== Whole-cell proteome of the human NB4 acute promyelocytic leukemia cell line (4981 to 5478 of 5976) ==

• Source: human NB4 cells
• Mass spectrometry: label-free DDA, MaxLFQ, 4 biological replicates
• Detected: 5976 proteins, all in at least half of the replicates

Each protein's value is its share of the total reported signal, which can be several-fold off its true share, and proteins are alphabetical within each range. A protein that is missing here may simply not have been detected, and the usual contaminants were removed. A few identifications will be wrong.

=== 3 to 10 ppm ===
gene,protein
ABHD17B,Alpha/beta hydrolase domain-containing protein 17B
ACAD10,Acyl-CoA dehydrogenase family member 10
ADARB1,Double-stranded RNA-specific editase 1
ADPRH,ADP-ribosylhydrolase ARH1
AFF1,AF4/FMR2 family member 1
AGL,Glycogen debranching enzyme
AIDA,"Axin interactor, dorsalization-associated protein"
ALG10/ALG10B,"Dol-P-Glc:Glc(2)Man(9)GlcNAc(2)-PP-Dol alpha-1,2-glucosyltransferase"
ALKBH4,Alpha-ketoglutarate-dependent dioxygenase alkB homolog 4
ALS2,Alsin
ANAPC16,Anaphase-promoting complex subunit 16
ANKRD13D,Ankyrin repeat domain-containing protein 13D
ANKRD39,Ankyrin repeat domain-containing protein 39
ANKRD52,Serine/threonine-protein phosphatase 6 regulatory ankyrin repeat subunit C
ARHGAP18,Rho GTPase-activating protein 18
ARHGAP19,Rho GTPase-activating protein 19
ARHGAP4,Rho GTPase-activating protein 4
ARHGAP9,Rho GTPase-activating protein 9
ARK2N,Protein ARK2N
ARL11,ADP-ribosylation factor-like protein 11
ARMCX3,Armadillo repeat-containing X-linked protein 3
ARMH3,Armadillo-like helical domain-containing protein 3
ARNT,Aryl hydrocarbon receptor nuclear translocator
ARSA,Arylsulfatase A
ASAP1,"Arf-GAP with SH3 domain, ANK repeat and PH domain-containing protein 1"
ASPM,Abnormal spindle-like microcephaly-associated protein
ATG101,Autophagy-related protein 101
ATG2A,Autophagy-related protein 2 homolog A
ATG9A,Autophagy-related protein 9A
ATP1B1,Sodium/potassium-transporting ATPase subunit beta-1
ATP23,Mitochondrial inner membrane protease ATP23 homolog
ATP8B4,Probable phospholipid-transporting ATPase IM
AUH,"Methylglutaconyl-CoA hydratase, mitochondrial"
B3GNT2,"N-acetyllactosaminide beta-1,3-N-acetylglucosaminyltransferase 2"
B4GALT1,"Beta-1,4-galactosyltransferase 1"
BAG4,BAG family molecular chaperone regulator 4
BAP1,Ubiquitin carboxyl-terminal hydrolase BAP1
BBX,HMG box transcription factor BBX
BCL10,B-cell lymphoma/leukemia 10
BCL2L12,Bcl-2-like protein 12
BEND3,BEN domain-containing protein 3
BET1L,BET1-like protein
BICRA,BRD4-interacting chromatin-remodeling complex-associated protein
BLOC1S2,Biogenesis of lysosome-related organelles complex 1 subunit 2
BLOC1S4,Biogenesis of lysosome-related organelles complex 1 subunit 4
BLTP2,Bridge-like lipid transfer protein family member 2
BMP2K,BMP-2-inducible protein kinase
BORCS5,BLOC-1-related complex subunit 5
BPHL,Serine hydrolase BPHL
BRCA1,Breast cancer type 1 susceptibility protein
BRF1,Transcription factor IIIB 90 kDa subunit
BSDC1,BSD domain-containing protein 1
C14orf119,Uncharacterized protein C14orf119
C15orf40,UPF0235 protein C15orf40
C17orf75,Protein Njmu-R1
C1GALT1,Glycoprotein-N-acetylgalactosamine 3-beta-galactosyltransferase 1
C1orf52,UPF0690 protein C1orf52
C3orf38,Uncharacterized protein C3orf38
CACTIN,Splicing factor Cactin
CAMK1D,Calcium/calmodulin-dependent protein kinase type 1D
CASP6,Caspase-6
CASP8AP2,CASP8-associated protein 2
CC2D1B,Coiled-coil and C2 domain-containing protein 1B
CCNDBP1,Cyclin-D1-binding protein 1
CCNL2,Cyclin-L2
CCNY,Cyclin-Y
CD101,Immunoglobulin superfamily member 2
CD84,SLAM family member 5
CD93,Complement component C1q receptor
CDC26,Anaphase-promoting complex subunit CDC26
CDC7,Cell division cycle 7-related protein kinase
CDK5RAP1,Mitochondrial tRNA methylthiotransferase CDK5RAP1
CDK5RAP2,CDK5 regulatory subunit-associated protein 2
CDKN2AIPNL,CDKN2AIP N-terminal-like protein
CEBPD,CCAAT/enhancer-binding protein delta
CENPH,Centromere protein H
CENPM,Centromere protein M
CEP135,Centrosomal protein of 135 kDa
CERS1,Ceramide synthase 1
CERS5,Ceramide synthase 5
CFD,Complement factor D
CHI3L1,Chitinase-3-like protein 1
CHSY1,Chondroitin sulfate synthase 1
CIR1,Corepressor interacting with RBPJ 1
CLASRP,CLK4-associating serine/arginine rich protein
CLYBL,"Citramalyl-CoA lyase, mitochondrial"
CMC2,COX assembly mitochondrial protein 2 homolog
CNOT6L,CCR4-NOT transcription complex subunit 6-like
CNPY4,Protein canopy homolog 4
CNST,Consortin
COA1,Cytochrome c oxidase assembly factor 1 homolog
COL2A1,Collagen alpha-1(II) chain
COMMD3,COMM domain-containing protein 3
COQ3,"Ubiquinone biosynthesis O-methyltransferase, mitochondrial"
COX11,"Cytochrome c oxidase assembly protein COX11, mitochondrial"
CR1,Complement receptor type 1
CRCP,DNA-directed RNA polymerase III subunit RPC9
CTBS,Di-N-acetylchitobiase
CTDSP1,Carboxy-terminal domain RNA polymerase II polypeptide A small phosphatase 1
CTNNB1,Catenin beta-1
CXCR4,C-X-C chemokine receptor type 4
CYBC1,Cytochrome b-245 chaperone 1
DAPK3,Death-associated protein kinase 3
DCAF11,DDB1- and CUL4-associated factor 11
DCAKD,Dephospho-CoA kinase domain-containing protein
DDX11,ATP-dependent DNA helicase DDX11
DHDDS,Dehydrodolichyl diphosphate synthase complex subunit DHDDS
DHTKD1,2-oxoadipate dehydrogenase complex component E1
DHX34,Probable ATP-dependent RNA helicase DHX34
DHX35,Probable ATP-dependent RNA helicase DHX35
DIS3L,DIS3-like exonuclease 1
DMAC2,Distal membrane-arm assembly complex protein 2
DMD,Dystrophin
DNAAF2,Protein kintoun
DNAJB14,DnaJ homolog subfamily B member 14
DNM1,Dynamin-1
DNMT3B,DNA (cytosine-5)-methyltransferase 3B
DOCK5,Dedicator of cytokinesis protein 5
DOLPP1,Dolichyldiphosphatase 1
DPH1,2-(3-amino-3-carboxypropyl)histidine synthase subunit 1
DSCC1,Sister chromatid cohesion protein DCC1
DTX3L,E3 ubiquitin-protein ligase DTX3L
DUS2,tRNA-dihydrouridine(20) synthase [NAD(P)+]-like
DVL2,Segment polarity protein dishevelled homolog DVL-2
DYM,Dymeclin
EEF1AKMT2,EEF1A lysine methyltransferase 2
EGLN1,Egl nine homolog 1
EHBP1L1,EH domain-binding protein 1-like protein 1
ELMO2,Engulfment and cell motility protein 2
ELP4,Elongator complex protein 4
ELP5,Elongator complex protein 5
ELP6,Elongator complex protein 6
EMB,Embigin
EMC4,ER membrane protein complex subunit 4
EMILIN2,EMILIN-2
ERCC4,DNA repair endonuclease XPF
ERG28,Ergosterol biosynthetic protein 28 homolog
ESS2,Splicing factor ESS-2 homolog
EXD2,Exonuclease 3'-5' domain-containing protein 2
FAM120C,Constitutive coactivator of PPAR-gamma-like protein 2
FAM210A,Protein FAM210A
FAM241A,Uncharacterized protein FAM241A
FAS,Tumor necrosis factor receptor superfamily member 6
FBRSL1,Fibrosin-1-like protein
FBXO45,F-box/SPRY domain-containing protein 1
FERMT1,Fermitin family homolog 1
FHL1,Four and a half LIM domains protein 1
FKBPL,FK506-binding protein-like
FMNL2,Formin-like protein 2
FOSL2,Fos-related antigen 2
FPGS,"Folylpolyglutamate synthase, mitochondrial"
FRMD8,FERM domain-containing protein 8
FRY,Protein furry homolog
FSAF1,40S small subunit processome assembly factor 1
FUNDC2,FUN14 domain-containing protein 2
FUT4,"Alpha-(1,3)-fucosyltransferase 4"
FYB1,FYN-binding protein 1
GAB2,GRB2-associated-binding protein 2
GAL,Galanin peptides
GAN,Gigaxonin
GAS7,Growth arrest-specific protein 7
GATA2,Endothelial transcription factor GATA-2
GCAT,"2-amino-3-ketobutyrate coenzyme A ligase, mitochondrial"
GCHFR,GTP cyclohydrolase 1 feedback regulatory protein
GGPS1,Geranylgeranyl pyrophosphate synthase
GINS1,DNA replication complex GINS protein PSF1
GINS2,DNA replication complex GINS protein PSF2
GIPC1,PDZ domain-containing protein GIPC1
GLT8D1,Glycosyltransferase 8 domain-containing protein 1
GNPDA1,Glucosamine-6-phosphate deaminase 1
GOSR2,Golgi SNAP receptor complex member 2
GPATCH1,G patch domain-containing protein 1
GPCPD1,Glycerophosphocholine phosphodiesterase GPCPD1
GPN3,GPN-loop GTPase 3
GPR107,Protein GPR107
GRAMD4,GRAM domain-containing protein 4
GSTCD,Glutathione S-transferase C-terminal domain-containing protein
GSTZ1,Maleylacetoacetate isomerase
GTF2H5,General transcription factor IIH subunit 5
GTF3C6,General transcription factor 3C polypeptide 6
GTPBP3,"5-taurinomethyluridine-[tRNA] synthase subunit GTPB3, mitochondrial"
GTPBP8,GTP-binding protein 8
GTSE1,G2 and S phase-expressed protein 1
GUF1,"Translation factor GUF1, mitochondrial"
HACD2,Very-long-chain (3R)-3-hydroxyacyl-CoA dehydratase 2
HAUS3,HAUS augmin-like complex subunit 3
HDAC8,Histone deacetylase 8
HERC1,Probable E3 ubiquitin-protein ligase HERC1
HERC5,E3 ISG15--protein ligase HERC5
HIF1AN,Hypoxia-inducible factor 1-alpha inhibitor
HMGCR,3-hydroxy-3-methylglutaryl-coenzyme A reductase
HMGXB4,HMG domain-containing protein 4
HOXD13,Homeobox protein Hox-D13
HSCB,Iron-sulfur cluster co-chaperone protein HscB
HSD17B7,3-keto-steroid reductase/17-beta-hydroxysteroid dehydrogenase 7
IFT27,Intraflagellar transport protein 27 homolog
IFT74,Intraflagellar transport protein 74 homolog
IGF1R,Insulin-like growth factor 1 receptor
IGSF8,Immunoglobulin superfamily member 8
IKBKE,Inhibitor of nuclear factor kappa-B kinase subunit epsilon
INPP4A,Inositol polyphosphate-4-phosphatase type I A
INPP5A,Inositol polyphosphate-5-phosphatase A
INTS15,Integrator complex subunit 15
IPO13,Importin-13
IRF2,Interferon regulatory factor 2
ITGAM,Integrin alpha-M
ITGB7,Integrin beta-7
ITPK1,Inositol-tetrakisphosphate 1-kinase
JARID2,Protein Jumonji
JUND,Transcription factor JunD
KAT6A,Histone acetyltransferase KAT6A
KCTD15,BTB/POZ domain-containing protein KCTD15
KDM5A,Lysine-specific demethylase 5A
KIF13B,Kinesin-like protein KIF13B
KIF18B,Kinesin-like protein KIF18B
KLF13,Krueppel-like factor 13
KLF16,Krueppel-like factor 16
KRT8,"Keratin, type II cytoskeletal 8"
KRTCAP2,Dolichyl-diphosphooligosaccharide--protein glycosyltransferase subunit KCP2
KYNU,Kynureninase
L3HYPDH,Trans-3-hydroxy-L-proline dehydratase
LAMTOR4,Ragulator complex protein LAMTOR4
LCOR,Ligand-dependent corepressor
LDLRAP1,Low density lipoprotein receptor adapter protein 1
LENG8,Leukocyte receptor cluster member 8
LETMD1,LETM1 domain-containing protein 1
LGALS12,Galectin-12
LGALS3BP,Galectin-3-binding protein
LLGL1,Lethal(2) giant larvae protein homolog 1
LPP,Lipoma-preferred partner
LRIF1,Ligand-dependent nuclear receptor-interacting factor 1
LST1,Leukocyte-specific transcript 1 protein
MACO1,Macoilin
MAF1,Repressor of RNA polymerase III transcription MAF1 homolog
MAP3K1,Mitogen-activated protein kinase kinase kinase 1
MAP3K4,Mitogen-activated protein kinase kinase kinase 4
MAP4K2,Mitogen-activated protein kinase kinase kinase kinase 2
MAP4K5,Mitogen-activated protein kinase kinase kinase kinase 5
MAPKAP1,Target of rapamycin complex 2 subunit MAPKAP1
MBNL3,Muscleblind-like protein 3
MED10,Mediator of RNA polymerase II transcription subunit 10
MED21,Mediator of RNA polymerase II transcription subunit 21
MED30,Mediator of RNA polymerase II transcription subunit 30
METTL5,rRNA N(6)-adenosine-methyltransferase METTL5
MIB1,E3 ubiquitin-protein ligase MIB1
MLLT11,Protein AF1q
MMS22L,Protein MMS22-like
MON1B,Vacuolar fusion protein MON1 homolog B
MOSPD2,Motile sperm domain-containing protein 2
MRM2,"rRNA methyltransferase 2, mitochondrial"
MROH1,Maestro heat-like repeat-containing protein family member 1
MT-ND1,NADH-ubiquinone oxidoreductase chain 1
MTFR1L,Mitochondrial fission regulator 1-like
MTMR14,"Phosphatidylinositol-3,5-bisphosphate 3-phosphatase MTMR14"
MTRR,Methionine synthase reductase
MX2,Interferon-induced GTP-binding protein Mx2
MYSM1,Deubiquitinase MYSM1
MZT1,Mitotic-spindle organizing protein 1
N4BP1,NEDD4-binding protein 1
N4BP2,NEDD4-binding protein 2
NAA16,"N-alpha-acetyltransferase 16, NatA auxiliary subunit"
NAA30,N-alpha-acetyltransferase 30
NAA38,"N-alpha-acetyltransferase 38, NatC auxiliary subunit"
NAAA,N-acylethanolamine-hydrolyzing acid amidase
NADK,NAD kinase
NARF,Nuclear prelamin A recognition factor
NAT14,Probable N-acetyltransferase 14
NCBP2AS2,Protein NCBP2AS2
NCOA6,Nuclear receptor coactivator 6
NECTIN1,Nectin-1
NF2,Merlin
NFATC2IP,NFATC2-interacting protein
NHEJ1,Non-homologous end-joining factor 1
NKIRAS2,NF-kappa-B inhibitor-interacting Ras-like protein 2
NME6,Nucleoside diphosphate kinase 6
NME7,Nucleoside diphosphate kinase homolog 7
NPAT,Protein NPAT
NQO2,Ribosyldihydronicotinamide dehydrogenase [quinone]
NR2C2,Nuclear receptor subfamily 2 group C member 2
NR2C2AP,Nuclear receptor 2C2-associated protein
NR2F2/NR2F1,COUP transcription factor 2
NRAS,GTPase NRas
NSL1,Kinetochore-associated protein NSL1 homolog
NSMAF,Protein FAN
NT5C,"5'(3')-deoxyribonucleotidase, cytosolic type"
NTHL1,Endonuclease III-like protein 1
NUDT3,Diphosphoinositol polyphosphate phosphohydrolase 1
OGFOD3,2-oxoglutarate and iron-dependent oxygenase domain-containing protein 3
OMA1,"Metalloendopeptidase OMA1, mitochondrial"
OXNAD1,Oxidoreductase NAD-binding domain-containing protein 1
PAK4,Serine/threonine-protein kinase PAK 4
PALD1,Paladin
PAN2,PAN2-PAN3 deadenylation complex catalytic subunit PAN2
PARP14,Protein mono-ADP-ribosyltransferase PARP14
PARS2,"Probable proline--tRNA ligase, mitochondrial"
PCBD2,Pterin-4-alpha-carbinolamine dehydratase 2
PCNT,Pericentrin
PDE4DIP,Myomegalin
PDSS2,All trans-polyprenyl-diphosphate synthase PDSS2
PEDS1,Plasmanylethanolamine desaturase 1
PEX16,Peroxisomal membrane protein PEX16
PEX6,Peroxisomal ATPase PEX6
PGGT1B,Geranylgeranyl transferase type-1 subunit beta
PHF2,Lysine-specific demethylase PHF2
PHF23,PHD finger protein 23
PIBF1,Progesterone-induced-blocking factor 1
PIK3C2A,Phosphatidylinositol 4-phosphate 3-kinase C2 domain-containing subunit alpha
PIP4P1,"Type 1 phosphatidylinositol 4,5-bisphosphate 4-phosphatase"
PKN2,Serine/threonine-protein kinase N2
PLAU,Urokinase-type plasminogen activator
PLCB2,"1-phosphatidylinositol 4,5-bisphosphate phosphodiesterase beta-2"
PLEKHF2,Pleckstrin homology domain-containing family F member 2
PNPLA2,Patatin-like phospholipase domain-containing protein 2
POFUT2,GDP-fucose protein O-fucosyltransferase 2
POLR2K,"DNA-directed RNA polymerases I, II, and III subunit RPABC4"
POMK,Protein O-mannose kinase
POP5,Ribonuclease P/MRP protein subunit POP5
PPCDC,Phosphopantothenoylcysteine decarboxylase
PPP1R11,E3 ubiquitin-protein ligase PPP1R11
PPP1R3D,Protein phosphatase 1 regulatory subunit 3D
PPP2CB,Serine/threonine-protein phosphatase 2A catalytic subunit beta isoform
PPP2R2D,Serine/threonine-protein phosphatase 2A 55 kDa regulatory subunit B delta isoform
PRAF2,PRA1 family protein 2
PRNP,Major prion protein
PRR12,Proline-rich protein 12
PRR3,Proline-rich protein 3
PTBP2,Polypyrimidine tract-binding protein 2
PTGFRN,Prostaglandin F2 receptor negative regulator
PUS3,tRNA pseudouridine(38/39) synthase
PYCR3,Pyrroline-5-carboxylate reductase 3
PYROXD1,Pyridine nucleotide-disulfide oxidoreductase domain-containing protein 1
QPCTL,Glutaminyl-peptide cyclotransferase-like protein
RAB11FIP3,Rab11 family-interacting protein 3
RAB2B,Ras-related protein Rab-2B
RAB38,Ras-related protein Rab-38
RAB43,Ras-related protein Rab-43
RAB4B,Ras-related protein Rab-4B
RABGAP1L,Rab GTPase-activating protein 1-like
RAD1,Cell cycle checkpoint protein RAD1
RAD51AP1,RAD51-associated protein 1
RANBP10,Ran-binding protein 10
RANGRF,Ran guanine nucleotide release factor
RAPGEF1,Rap guanine nucleotide exchange factor 1
RARS2,"Probable arginine--tRNA ligase, mitochondrial"
RASSF5,Ras association domain-containing protein 5
RBCK1,RanBP-type and C3HC4-type zinc finger-containing protein 1
RBL1,Retinoblastoma-like protein 1
RBMXL1,"RNA binding motif protein, X-linked-like-1"
RCOR3,REST corepressor 3
REEP3,Receptor expression-enhancing protein 3
REL,Proto-oncogene c-Rel
RET,Proto-oncogene tyrosine-protein kinase receptor Ret
RETREG3,Reticulophagy regulator 3
RETSAT,"All-trans-retinol 13,14-reductase"
RIN1,Ras and Rab interactor 1
RIN3,Ras and Rab interactor 3
RIOK2,Serine/threonine-protein kinase RIO2
RMI2,RecQ-mediated genome instability protein 2
RNASEH1,Ribonuclease H1
RNF10,E3 ubiquitin-protein ligase RNF10
RNF7,RING-box protein 2
RPAP2,Putative RNA polymerase II subunit B1 CTD phosphatase RPAP2
RPGRIP1,X-linked retinitis pigmentosa GTPase regulator-interacting protein 1
RPP21,Ribonuclease P protein subunit p21
RPS19BP1,Active regulator of SIRT1
RPS6KA5,Ribosomal protein S6 kinase alpha-5
RTN4IP1,"NAD(P)H oxidoreductase RTN4IP1, mitochondrial"
SCART1,Scavenger receptor cysteine-rich domain-containing protein SCART1
SDC2,Syndecan-2
SDR39U1,Epimerase family protein SDR39U1
SELENOT,Thioredoxin reductase-like selenoprotein T
SENP7,Sentrin-specific protease 7
SEPSECS,O-phosphoseryl-tRNA(Sec) selenium transferase
SEPTIN5,Septin-5
SERINC3,Serine incorporator 3
SGPL1,Sphingosine-1-phosphate lyase 1
SIKE1,Suppressor of IKBKE 1
SLC12A6,Solute carrier family 12 member 6
SLC12A9,Solute carrier family 12 member 9
SLC25A10,Mitochondrial dicarboxylate carrier
SLC25A15,Mitochondrial ornithine transporter 1
SLC25A29,Mitochondrial basic amino acids transporter
SLC25A32,Solute carrier family 25 member 32
SLC26A6,Solute carrier family 26 member 6
SLC30A9,"Proton-coupled zinc antiporter SLC30A9, mitochondrial"
SLC38A1,Sodium-coupled neutral amino acid symporter 1
SLC39A14,Metal cation symporter ZIP14
SLC39A3,Zinc transporter ZIP3
SLC39A6,Zinc transporter ZIP6
SLC39A8,Metal cation symporter ZIP8
SLC41A3,Solute carrier family 41 member 3
SLFN13,Schlafen family member 13
SMDT1,"Essential MCU regulator, mitochondrial"
SMIM11,Small integral membrane protein 11
SMYD2,N-lysine methyltransferase SMYD2
SNX8,Sorting nexin-8
SOS1,Son of sevenless homolog 1
SPG11,Spatacsin
SPPL2A,Signal peptide peptidase-like 2A
SPRYD4,SPRY domain-containing protein 4
SPTBN2,"Spectrin beta chain, non-erythrocytic 2"
SREK1IP1,Protein SREK1IP1
ST7,Suppressor of tumorigenicity 7 protein
STAMBPL1,AMSH-like protease
STK3,Serine/threonine-protein kinase 3
STX10,Syntaxin-10
STX6,Syntaxin-6
SUDS3,Sin3 histone deacetylase corepressor complex component SDS3
SUPT7L,STAGA complex 65 subunit gamma
SURF2,Surfeit locus protein 2
TAF1C,TATA box-binding protein-associated factor RNA polymerase I subunit C
TAF5L,TAF5-like RNA polymerase II p300/CBP-associated factor-associated factor 65 kDa subunit 5L
TANGO6,Transport and Golgi organization protein 6 homolog
TARS3,"Threonine--tRNA ligase 2, cytoplasmic"
TASOR2,Protein TASOR 2
TBC1D10C,Carabin
TBC1D9B,TBC1 domain family member 9B
TBCEL,Tubulin-specific chaperone cofactor E-like protein
TCF12,Transcription factor 12
TDRKH,Tudor and KH domain-containing protein
TEFM,"Transcription elongation factor, mitochondrial"
TGFB1,Transforming growth factor beta-1 proprotein
TGFBRAP1,Transforming growth factor-beta receptor-associated protein 1
TIMM10B,Mitochondrial import inner membrane translocase subunit Tim10 B
TLE5,TLE family member 5
TLK1,Serine/threonine-protein kinase tousled-like 1
TMEM106B,Transmembrane protein 106B
TMEM230,Transmembrane protein 230
TMEM263,Transmembrane protein 263
TMEM87B,Transmembrane protein 87B
TMEM9,Proton-transporting V-type ATPase complex assembly regulator TMEM9
TNFAIP3,Tumor necrosis factor alpha-induced protein 3
TPCN1,Two pore channel protein 1
TPRN,Taperin
TPST2,Protein-tyrosine sulfotransferase 2
TRAF6,TNF receptor-associated factor 6
TRANK1,TPR and ankyrin repeat-containing protein 1
TRAPPC1,Trafficking protein particle complex subunit 1
TRAPPC10,Trafficking protein particle complex subunit 10
TRAPPC13,Trafficking protein particle complex subunit 13
TRAPPC9,Trafficking protein particle complex subunit 9
TRIM27,Zinc finger protein RFP
TRIM5,Tripartite motif-containing protein 5
TRIO,Triple functional domain protein
TRMU,Mitochondrial tRNA-specific 2-thiouridylase 1
TRNAU1AP,tRNA selenocysteine 1-associated protein 1
TSEN34,tRNA-splicing endonuclease subunit Sen34
TSEN54,tRNA-splicing endonuclease subunit Sen54
TSR2,Pre-rRNA-processing protein TSR2 homolog
TSSC4,U5 small nuclear ribonucleoprotein TSSC4
TTC33,Tetratricopeptide repeat protein 33
TUBGCP6,Gamma-tubulin complex component 6
TWNK,Twinkle mtDNA helicase
TWSG1,Twisted gastrulation protein homolog 1
TXNDC15,Thioredoxin domain-containing protein 15
UBA7,Ubiquitin-like modifier-activating enzyme 7
UBAP1,Ubiquitin-associated protein 1
UBE2F,NEDD8-conjugating enzyme UBE2F
UBE2H,Ubiquitin-conjugating enzyme E2 H
UBP1,Upstream-binding protein 1
USP1,Ubiquitin carboxyl-terminal hydrolase 1
USP25,Ubiquitin carboxyl-terminal hydrolase 25
USP32,Ubiquitin carboxyl-terminal hydrolase 32
USP42,Ubiquitin carboxyl-terminal hydrolase 42
VGLL4,Transcription cofactor vestigial-like protein 4
VHL,von Hippel-Lindau disease tumor suppressor
VPS37B,Vacuolar protein sorting-associated protein 37B
VRK2,Serine/threonine-protein kinase VRK2
VRK3,Serine/threonine-protein kinase VRK3
WDCP,WD repeat and coiled-coil-containing protein
WDR41,WD repeat-containing protein 41
WDR7,WD repeat-containing protein 7
WDR73,Integrator complex assembly factor WDR73
WDR83,WD repeat domain-containing protein 83
WDTC1,WD and tetratricopeptide repeats protein 1
WWOX,WW domain-containing oxidoreductase
YAF2,YY1-associated factor 2
YIPF6,Protein YIPF6
YJU2,Splicing factor YJU2
YTHDC2,3'-5' RNA helicase YTHDC2
YY1AP1,YY1-associated protein 1
ZAP70,Tyrosine-protein kinase ZAP-70
ZBTB40,Zinc finger and BTB domain-containing protein 40
ZCCHC9,Zinc finger CCHC domain-containing protein 9
ZDHHC20,Palmitoyltransferase ZDHHC20
ZFX/ZFY,Zinc finger X-chromosomal protein
ZKSCAN8,Zinc finger protein with KRAB and SCAN domains 8
ZMYND11,Zinc finger MYND domain-containing protein 11
ZNF131,Zinc finger protein 131
ZNF217,Zinc finger protein 217
ZNF292,Zinc finger protein 292
ZNF48,Zinc finger protein 48
ZNF511,Zinc finger protein 511
ZNF609,Zinc finger protein 609
ZNF644,Zinc finger protein 644
ZNF668,Zinc finger protein 668
ZNFX1,NFX1-type zinc finger-containing protein 1
ZNRF2,E3 ubiquitin-protein ligase ZNRF2